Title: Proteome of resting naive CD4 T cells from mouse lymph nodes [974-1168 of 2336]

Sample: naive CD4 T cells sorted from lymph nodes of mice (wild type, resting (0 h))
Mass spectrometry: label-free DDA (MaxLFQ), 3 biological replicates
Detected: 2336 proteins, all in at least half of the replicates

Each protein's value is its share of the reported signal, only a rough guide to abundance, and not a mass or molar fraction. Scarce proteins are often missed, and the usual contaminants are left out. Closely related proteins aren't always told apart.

Sart1 (U4/U6.U5 tri-snRNP-associated protein 1): 49 ppm; Prpf6 (Pre-mRNA-processing factor 6): 49 ppm; Eif3m (Eukaryotic translation initiation factor 3 subunit M): 48 ppm; Pgm1 (Phosphoglucomutase-1): 48 ppm; Ddx39a (ATP-dependent RNA helicase DDX39A): 48 ppm; Farsa (Phenylalanine--tRNA ligase alpha subunit): 48 ppm; Psmd5 (26S proteasome non-ATPase regulatory subunit 5): 48 ppm; Snrnp40 (U5 small nuclear ribonucleoprotein 40 kDa protein): 48 ppm; Pnkp (Bifunctional polynucleotide phosphatase/kinase): 48 ppm; Dock10 (Dedicator of cytokinesis protein 10): 48 ppm; Ago2 (Protein argonaute-2): 48 ppm; Inpp1 (Inositol polyphosphate 1-phosphatase): 47 ppm; Ctbp1 (C-terminal-binding protein 1): 47 ppm; Zbp1 (Z-DNA-binding protein 1): 47 ppm.
Farsb (Phenylalanine--tRNA ligase beta subunit): 47 ppm; Pmm2 (Phosphomannomutase 2): 47 ppm; Hint1 (Adenosine 5'-monophosphoramidase HINT1): 47 ppm; Sting1 (Stimulator of interferon genes protein): 47 ppm; Irgm1 (Immunity-related GTPase family M protein 1): 46 ppm; Stk24 (Serine/threonine-protein kinase 24): 46 ppm; Arf6 (ADP-ribosylation factor 6): 46 ppm; Crip1 (Cysteine-rich protein 1): 46 ppm, found in 2 of 3; Btf3 (Transcription factor BTF3): 46 ppm; Srp68 (Signal recognition particle subunit SRP68): 46 ppm; Nfkb1 (Nuclear factor NF-kappa-B p105 subunit): 46 ppm; Selenoh (Selenoprotein H): 46 ppm; Themis (Protein THEMIS): 46 ppm; Prpf31 (U4/U6 small nuclear ribonucleoprotein Prp31): 46 ppm.
Cd4 (T-cell surface glycoprotein CD4): 46 ppm; Son (Protein SON): 46 ppm; Skp1 (S-phase kinase-associated protein 1): 46 ppm; Ssr1 (Translocon-associated protein subunit alpha): 45 ppm; Clint1 (Clathrin interactor 1): 45 ppm; Cops4 (COP9 signalosome complex subunit 4): 45 ppm; Myg1 (MYG1 exonuclease): 45 ppm; Rab1a (Ras-related protein Rab-1A): 45 ppm; Rab6b (Ras-related protein Rab-6B): 45 ppm; Gabpa (GA-binding protein alpha chain): 44 ppm; Pura (Transcriptional activator protein Pur-alpha): 44 ppm; Galk1 (Galactokinase): 44 ppm; Cherp (Calcium homeostasis endoplasmic reticulum protein): 44 ppm; Znf207 (BUB3-interacting and GLEBS motif-containing protein ZNF207): 44 ppm.
Prps2 (Ribose-phosphate pyrophosphokinase 2): 44 ppm; Cd3g (T-cell surface glycoprotein CD3 gamma chain): 44 ppm; Mtrex (Exosome RNA helicase MTR4): 44 ppm; Yars1 (Tyrosine--tRNA ligase, cytoplasmic): 44 ppm; Copz1 (Coatomer subunit zeta-1): 43 ppm; Xrcc6 (X-ray repair cross-complementing protein 6): 43 ppm; Rad23a (UV excision repair protein RAD23 homolog A): 43 ppm; Ube2m (NEDD8-conjugating enzyme Ubc12): 43 ppm; Rab8a (Ras-related protein Rab-8A): 43 ppm; Acss2 (Acetyl-coenzyme A synthetase, cytoplasmic): 43 ppm; Ssr4 (Translocon-associated protein subunit delta): 43 ppm; Ttll12 (Tubulin--tyrosine ligase-like protein 12): 43 ppm; Cyb5r3 (NADH-cytochrome b5 reductase 3): 42 ppm; Afg2a/Katnal2 (ATPase family gene 2 protein homolog A): 42 ppm.
Acot9 (Acyl-coenzyme A thioesterase 9, mitochondrial): 42 ppm; Rab10 (Ras-related protein Rab-10): 42 ppm; Prkcq (Protein kinase C theta type): 42 ppm; Polr2h (DNA-directed RNA polymerases I, II, and III subunit RPABC3): 42 ppm; Nmi (N-myc-interactor): 42 ppm; Acyp1 (Acylphosphatase-1): 42 ppm; Lsm2 (U6 snRNA-associated Sm-like protein LSm2): 42 ppm; Psmd4 (26S proteasome non-ATPase regulatory subunit 4): 42 ppm; Ube2k (Ubiquitin-conjugating enzyme E2 K): 42 ppm; QNG1 (Queuosine 5'-phosphate N-glycosylase/hydrolase): 42 ppm; Pin4 (Peptidyl-prolyl cis-trans isomerase NIMA-interacting 4): 42 ppm; Ddx23 (Probable ATP-dependent RNA helicase DDX23): 42 ppm; Eif4g2 (Eukaryotic translation initiation factor 4 gamma 2): 42 ppm; Aars1 (Alanine--tRNA ligase, cytoplasmic): 42 ppm.
Rpl38 (Large ribosomal subunit protein eL38): 42 ppm; Lcp2 (Lymphocyte cytosolic protein 2): 41 ppm; Kpna4 (Importin subunit alpha-3): 41 ppm; Psat1 (Phosphoserine aminotransferase): 41 ppm; Arg1 (Arginase-1): 41 ppm; Tmed10 (Transmembrane emp24 domain-containing protein 10): 41 ppm; Trip12 (E3 ubiquitin-protein ligase TRIP12): 41 ppm; Prkcb (Protein kinase C beta type): 41 ppm; Satb1 (DNA-binding protein SATB1): 41 ppm; Sec23b (Protein transport protein Sec23B): 41 ppm; Abcf1 (ATP-binding cassette sub-family F member 1): 41 ppm; Nup155 (Nuclear pore complex protein Nup155): 41 ppm; Ptms (Parathymosin): 41 ppm; Ints1 (Integrator complex subunit 1): 41 ppm.
Gmps (GMP synthase [glutamine-hydrolyzing]): 40 ppm; Sar1a (Small COPII coat GTPase SAR1A): 40 ppm; Eif3f (Eukaryotic translation initiation factor 3 subunit F): 40 ppm; Dis3 (Exosome complex exonuclease RRP44): 40 ppm; Cox5b (Cytochrome c oxidase subunit 5B, mitochondrial): 40 ppm; Cdv3 (Protein CDV3): 40 ppm; Srsf10 (Serine/arginine-rich splicing factor 10): 40 ppm; Napa (Alpha-soluble NSF attachment protein): 40 ppm; Tsnax (Translin-associated protein X): 40 ppm; Mtarc2 (Mitochondrial amidoxime reducing component 2): 40 ppm; Edf1 (Endothelial differentiation-related factor 1): 40 ppm; Prpf4 (U4/U6 small nuclear ribonucleoprotein Prp4): 40 ppm; Ppp1r7 (Protein phosphatase 1 regulatory subunit 7): 40 ppm; Nsf (Vesicle-fusing ATPase): 40 ppm.
Epb41 (Protein 4.1): 40 ppm; Gmfb (Glia maturation factor beta): 40 ppm; Dnmt1 (DNA (cytosine-5)-methyltransferase 1): 39 ppm; Spcs3 (Signal peptidase complex subunit 3): 39 ppm; Mcm4 (DNA replication licensing factor MCM4): 39 ppm; Nipsnap2 (Protein NipSnap homolog 2): 39 ppm; Hsd17b4 (Peroxisomal multifunctional enzyme type 2): 39 ppm; Snrpg (Small nuclear ribonucleoprotein G): 39 ppm; Gbp7 (Guanylate-binding protein 7): 38 ppm; Chordc1 (Cysteine and histidine-rich domain-containing protein 1): 38 ppm; H2-Q7/H2-Q9/H2-Q8 (H-2 class I histocompatibility antigen, Q7 alpha chain): 38 ppm; Arhgef6 (Rho guanine nucleotide exchange factor 6): 38 ppm; Pdap1 (28 kDa heat- and acid-stable phosphoprotein): 38 ppm; Eif5b (Eukaryotic translation initiation factor 5B): 38 ppm.
Skap1 (Src kinase-associated phosphoprotein 1): 38 ppm; Mcm5 (DNA replication licensing factor MCM5): 38 ppm; Uchl5 (Ubiquitin carboxyl-terminal hydrolase isozyme L5): 38 ppm; Itpa (Inosine triphosphate pyrophosphatase): 37 ppm; Isoc1 (Isochorismatase domain-containing protein 1): 37 ppm; Srprb (Signal recognition particle receptor subunit beta): 37 ppm; Git2 (ARF GTPase-activating protein GIT2): 37 ppm; Srpk1 (SRSF protein kinase 1): 37 ppm; Usp39 (Ubiquitin carboxyl-terminal hydrolase 39): 37 ppm; Galk2 (N-acetylgalactosamine kinase): 37 ppm; Nup107 (Nuclear pore complex protein Nup107): 37 ppm; Dync1li1 (Cytoplasmic dynein 1 light intermediate chain 1): 37 ppm; Ahnak (AHNAK nucleoprotein): 37 ppm; Poldip3 (Polymerase delta-interacting protein 3): 37 ppm.
Crkl (Crk-like protein): 37 ppm; Zc3hav1 (Zinc finger CCCH-type antiviral protein 1): 37 ppm; Ddx18 (ATP-dependent RNA helicase DDX18): 37 ppm; Heatr3 (HEAT repeat-containing protein 3): 37 ppm; Nxf1 (Nuclear RNA export factor 1): 36 ppm; Ifi203 (Interferon-activable protein 203): 36 ppm; Sf3b6 (Splicing factor 3B subunit 6): 36 ppm; Lrrc47 (Leucine-rich repeat-containing protein 47): 36 ppm; Msh2 (DNA mismatch repair protein Msh2): 36 ppm; Dctn2 (Dynactin subunit 2): 36 ppm; Bud31 (Protein BUD31 homolog): 36 ppm; Ndufb10 (NADH dehydrogenase [ubiquinone] 1 beta subcomplex subunit 10): 36 ppm; Rad23b (UV excision repair protein RAD23 homolog B): 36 ppm; Anxa1 (Annexin A1): 36 ppm.
Tpd52l2 (Tumor protein D54): 36 ppm; Ide (Insulin-degrading enzyme): 36 ppm; Ggct (Gamma-glutamylcyclotransferase): 36 ppm; Ola1 (Obg-like ATPase 1): 36 ppm; Q9D937 (Uncharacterized protein C11orf98 homolog): 36 ppm; Rae1 (mRNA export factor): 36 ppm; Erp29 (Endoplasmic reticulum resident protein 29): 36 ppm; Ahcyl1 (S-adenosylhomocysteine hydrolase-like protein 1): 36 ppm; Mars1 (Methionine--tRNA ligase, cytoplasmic): 35 ppm; Ranbp3 (Ran-binding protein 3): 35 ppm; Bcl11b (B-cell lymphoma/leukemia 11B): 35 ppm; Arid1a (AT-rich interactive domain-containing protein 1A): 35 ppm; Arhgap30 (Rho GTPase-activating protein 30): 35 ppm; Ppa2 (Inorganic pyrophosphatase 2, mitochondrial): 35 ppm.
Snx3 (Sorting nexin-3): 35 ppm; G6pdx (Glucose-6-phosphate 1-dehydrogenase X): 35 ppm; Upf1 (Regulator of nonsense transcripts 1): 35 ppm; Dnpep (Aspartyl aminopeptidase): 35 ppm; Ndufv2 (NADH dehydrogenase [ubiquinone] flavoprotein 2, mitochondrial): 35 ppm; Asl (Argininosuccinate lyase): 35 ppm; Rps21 (Small ribosomal subunit protein eS21): 35 ppm; Cd47 (Leukocyte surface antigen CD47): 35 ppm; Inpp5d (Phosphatidylinositol 3,4,5-trisphosphate 5-phosphatase 1): 34 ppm; Rpa3 (Replication protein A 14 kDa subunit): 34 ppm; Ppih (Peptidyl-prolyl cis-trans isomerase H): 34 ppm; Dctn1 (Dynactin subunit 1): 34 ppm; Lrrc59 (Leucine-rich repeat-containing protein 59): 34 ppm; Cisd2 (CDGSH iron-sulfur domain-containing protein 2): 34 ppm.
Uba6 (Ubiquitin-like modifier-activating enzyme 6): 34 ppm; Pfdn2 (Prefoldin subunit 2): 34 ppm; Hexb (Beta-hexosaminidase subunit beta): 34 ppm; Nop2 (28S rRNA (cytosine-C(5))-methyltransferase): 34 ppm; Cd3d (T-cell surface glycoprotein CD3 delta chain): 34 ppm; Dock11 (Dedicator of cytokinesis protein 11): 34 ppm; Tomm22 (Mitochondrial import receptor subunit TOM22 homolog): 33 ppm; Npm3 (Nucleoplasmin-3): 33 ppm; Sec13 (Protein SEC13 homolog): 33 ppm; Fam98b (Protein FAM98B): 33 ppm; Psme3 (Proteasome activator complex subunit 3): 33 ppm; Tmed2 (Transmembrane emp24 domain-containing protein 2): 33 ppm; Snx1 (Sorting nexin-1): 33 ppm; Nat10 (RNA cytidine acetyltransferase): 33 ppm.
Vps29 (Vacuolar protein sorting-associated protein 29): 33 ppm; Smap (Small acidic protein): 33 ppm; Pik3r1 (Phosphatidylinositol 3-kinase regulatory subunit alpha): 33 ppm; Apeh (Acylamino-acid-releasing enzyme): 33 ppm; Cdk6 (Cyclin-dependent kinase 6): 33 ppm; Atp6v1a (V-type proton ATPase catalytic subunit A): 33 ppm; Hmgn5 (High mobility group nucleosome-binding domain-containing protein 5): 33 ppm; Drg1 (Developmentally-regulated GTP-binding protein 1): 32 ppm; Pcnp (PEST proteolytic signal-containing nuclear protein): 32 ppm; Grpel1 (GrpE protein homolog 1, mitochondrial): 32 ppm; Usp14 (Ubiquitin carboxyl-terminal hydrolase 14): 32 ppm; Rap1a (Ras-related protein Rap-1A): 32 ppm; Gspt1 (Eukaryotic peptide chain release factor GTP-binding subunit ERF3A): 32 ppm.